**Oryctolagus cuniculus XPNPEP1 (X-prolyl aminopeptidase 1)**

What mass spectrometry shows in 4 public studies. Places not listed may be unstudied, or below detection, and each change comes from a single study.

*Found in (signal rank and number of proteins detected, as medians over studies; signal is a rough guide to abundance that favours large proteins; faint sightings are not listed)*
  heart left ventricle	#700 of 4300 (1 study)
  liver (Oryctolagus cuniculus with Rabbit haemorrhagic disease virus)	#500 of 1200 (1 study)
  liver	#520 of 1100 (1 study)

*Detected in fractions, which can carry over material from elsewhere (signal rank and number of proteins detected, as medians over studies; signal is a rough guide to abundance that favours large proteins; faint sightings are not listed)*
  brain, extracellular vesicles	#300 of 1600 (1 study)

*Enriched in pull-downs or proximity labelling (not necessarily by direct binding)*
  anti-DHFR immunoprecipitates from rabbit reticulocyte lysate containing in vitro synthesized DHFR; Oxa1 presequence-DHFR pull-down vs DHFR alone: quantified only in Oxa1-DHFR (n=3)